**CNIH2 (Protein cornichon homolog 2) in Homo sapiens [Q6PI25]**

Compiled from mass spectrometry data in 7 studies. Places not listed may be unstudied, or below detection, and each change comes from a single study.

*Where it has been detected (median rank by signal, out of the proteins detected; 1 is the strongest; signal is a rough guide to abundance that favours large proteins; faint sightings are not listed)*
• iPSC-derived midbrain dopaminergic neurons: #3400 of 6800 (2 studies, 2600 to 4200)
• prefrontal cortex: #6000 of 8500 (1 study)

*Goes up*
• 14 days of differentiation (PBS) vs undifferentiated [human neural stem cells differentiated in culture for 14 days vs human neural stem cells in culture]: 2.6x (n=3)
• Ngn2-induced neurons (18 days) vs hiPSCs [human hiPSC-derived Ngn2-induced neurons vs human hiPSCs]: 6.2x (n=2)
• differentiated vs undifferentiated, wild type [human SH-SY5Y neuroblastoma cells]: quantified only in Diff WT (n=3)

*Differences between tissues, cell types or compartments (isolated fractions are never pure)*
• density fraction 7 (mitochondria-enriched EVs) vs fraction 4 (endo-lysosomal-enriched EVs) [extracellular vesicles isolated by density gradient from postmortem brain tissue of individuals with Alzheimer's disease]: 1.7x higher (n=8)